# X-ray repair cross complementing 5 (XRCC5) in Bos taurus

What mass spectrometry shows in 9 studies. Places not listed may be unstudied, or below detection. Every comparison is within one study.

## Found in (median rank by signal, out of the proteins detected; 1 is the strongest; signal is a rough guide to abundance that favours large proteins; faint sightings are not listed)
endometrial epithelial cells; rank 810 of 1700 (1 study)
myoblasts; rank 1500 of 4800 (1 study)
testis; rank 1800 of 4400 (1 study)
submandibular gland; rank 1800 of 3100 (1 study)
MDBK cells; rank 1900 of 3100 (1 study)
kidney; rank 2700 of 5200 (1 study)
MDBK cells (Bos taurus with Caprine alphaherpesvirus 1); rank 2100 of 3100 (1 study)
anterior pituitary; rank 2400 of 3800 (1 study)
granulosa cells; rank 2700 of 4100 (1 study)
arcuate nucleus; rank 3000 of 4300 (1 study)